**CG10417, Probable protein phosphatase CG10417 in Drosophila melanogaster [Q7K4Q5]**

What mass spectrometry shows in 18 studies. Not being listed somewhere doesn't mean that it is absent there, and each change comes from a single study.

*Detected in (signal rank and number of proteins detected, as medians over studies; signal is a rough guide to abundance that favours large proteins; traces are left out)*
S2R+ cells	no. 720 of 4200 (1 study)
S2 cells	no. 430 of 1400 (1 study)
S2 cells (Drosophila melanogaster with Cricket paralysis virus)	no. 500 of 1400 (1 study)
embryo	no. 740 of 1600 (1 study)
head	no. 1300 of 4600 (4 studies, 340 to 1600)
prepupa	no. 1700 of 6900 (1 study)
preblastoderm embryo extract	no. 1100 of 2500 (1 study)
whole body	no. 1900 of 4900 (2 studies, 1300 to 2500)
midgut	no. 1400 of 2400 (1 study)
larva	no. 2100 of 5100 (2 studies, 1900 to 2300)
testis	no. 2800 of 5700 (1 study)

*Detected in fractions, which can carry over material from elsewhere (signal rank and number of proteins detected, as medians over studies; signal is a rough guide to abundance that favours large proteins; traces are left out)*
ovarian somatic cells, chromatin	no. 18 of 690 (1 study)
L2-4 cells, final pellet	no. 310 of 3300 (1 study)
L2-4 cells, cytoplasm	no. 660 of 3300 (1 study)
L2-4 cells, membranes	no. 950 of 3900 (1 study)
L2-4 cells, soluble nuclear extract	no. 1100 of 3800 (1 study)

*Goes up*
P. entomophila infection (6 h) vs uninfected [dissected guts of adult male Drosophila melanogaster]: 1.7× (n=5)
P. entomophila infection (16 h) vs uninfected [dissected guts of adult male Drosophila melanogaster]: 1.9× (n=5)
P. entomophila infection (16 h) vs uninfected [dissected guts of adult female Drosophila melanogaster]: 1.9× (n=5)

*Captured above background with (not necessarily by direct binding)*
cytosolic V5-TurboID vs lacZ without TurboID [NeutrAvidin pull-downs of biotinylated proteins from fat body of Drosophila melanogaster larvae 6 h after wing imaginal disc ablation]: quantified only in cytosolic V5-TurboID (n=3)
Flag-Blanks pull-down vs untagged parental cells [anti-FLAG pull-downs from Drosophila melanogaster S2 cells]: quantified only in Flag-Blanks (n=3)